## ESAT-6-like protein (esxP_2) in Mycobacterium marinum

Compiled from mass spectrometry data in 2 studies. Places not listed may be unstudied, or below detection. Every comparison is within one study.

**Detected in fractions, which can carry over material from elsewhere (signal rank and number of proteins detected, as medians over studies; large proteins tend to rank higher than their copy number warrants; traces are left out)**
- cultured cells, culture medium — #75 of 1800 (1 study)
- cultured cells, cell surface — #130 of 1500 (1 study)

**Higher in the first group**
- surface-associated protein fraction (Genapol X-080 extract) of Mycobacterium marinum cultures | pecA deletion vs wild type | 4.8-fold (n=3)
- surface-associated protein fraction (Genapol X-080 extract) of Mycobacterium marinum cultures | pecA/pecB/pecC triple frameshift mutant vs wild type | 5.6-fold (n=3)